Methyl jasmonate spray and leaf polar metabolites in Brassica nigra

Black mustard (Brassica nigra) plants were sprayed once with 1 mM methyl jasmonate or with water. Methyl jasmonate is a volatile form of jasmonic acid, the hormone that coordinates plant defence against chewing herbivores, and is often used to mimic insect attack. Leaf polar metabolites were profiled by gas chromatography–mass spectrometry.

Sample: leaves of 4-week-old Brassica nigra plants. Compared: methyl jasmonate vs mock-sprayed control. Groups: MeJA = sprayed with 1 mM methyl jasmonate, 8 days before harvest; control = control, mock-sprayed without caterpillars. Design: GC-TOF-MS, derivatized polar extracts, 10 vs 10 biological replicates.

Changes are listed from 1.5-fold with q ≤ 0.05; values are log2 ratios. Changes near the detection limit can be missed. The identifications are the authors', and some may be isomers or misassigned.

Of 57 compounds compared, 6 were higher and 13 lower in “MeJA” than in “control”.

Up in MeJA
* Isocitric acid: +1.7, 10/10 agree
* Maltotriose: +1.6, 10/10 agree
* Citric acid: +1.6, 10/10 agree
* Glucaric acid: +0.8, 9/10 agree
* Aconitic acid: +0.7, 10/10 agree
* Glucose 6-phosphate: +0.6, 9/10 agree

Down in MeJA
* Sorbitol: -1.8, 10/10 agree
* Fructose: -1.5, 10/10 agree
* Mannitol: -1.4, 10/10 agree
* Galactose: -1.4, 10/10 agree
* Glucose: -1.3, 10/10 agree
* Sorbose: -1.1, 10/10 agree
* Glucuronolactone: -1.1, 10/10 agree
* Fumaric acid: -0.8, 10/10 agree
* Lyxose: -0.7, 10/10 agree
* Xylose: -0.7, 10/10 agree
* Arabinose: -0.7, 10/10 agree
* Mannose: -0.6, 10/10 agree
* Maleic acid: -0.6, 10/10 agree

The TCA-cycle acids citrate, isocitrate and aconitate accumulate, while many free sugars and sugar alcohols, including glucose, fructose, galactose, sorbitol and mannitol, decline. This suggests that carbon is shifted from soluble sugar pools toward organic acids that can feed defence metabolism.